TOC132 – Translocase of chloroplast 132, chloroplastic in Arabidopsis thaliana

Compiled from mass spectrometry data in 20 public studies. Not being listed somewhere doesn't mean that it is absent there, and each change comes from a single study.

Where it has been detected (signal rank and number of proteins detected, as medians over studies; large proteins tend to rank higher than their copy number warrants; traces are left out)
* embryo — no. 520 of 1900 (1 study)
* cell suspension culture — no. 940 of 4800 (1 study)
* cultured cells — no. 1600 of 3500 (3 studies, 1200 to 3500)
* leaf — no. 2000 of 4300 (1 study)
* mature pollen — no. 2000 of 3700 (1 study)
* root — no. 3000 of 7100 (4 studies, 2200 to 4400)
* seedling — no. 3100 of 5000 (5 studies, 740 to 3700)
* whole plant — no. 4800 of 10000 (1 study)
* shoot — no. 3900 of 6100 (2 studies, 3600 to 4100)
* seed — no. 5100 of 7800 (1 study)

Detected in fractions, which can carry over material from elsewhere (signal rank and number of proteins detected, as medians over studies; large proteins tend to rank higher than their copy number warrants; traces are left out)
* inflorescence, nuclei-enriched extract — no. 780 of 3200 (1 study)
* root, plasma membrane — no. 1000 of 4800 (1 study)

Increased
* nitrogen starvation vs control with nitrogen [Arabidopsis thaliana Col-0 plants]: 3.8-fold (n=4)

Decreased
* 150 mM NaCl for 2 days vs untreated, in Col-0 [seedlings of Arabidopsis thaliana Col-0]: 1.7-fold (n=3)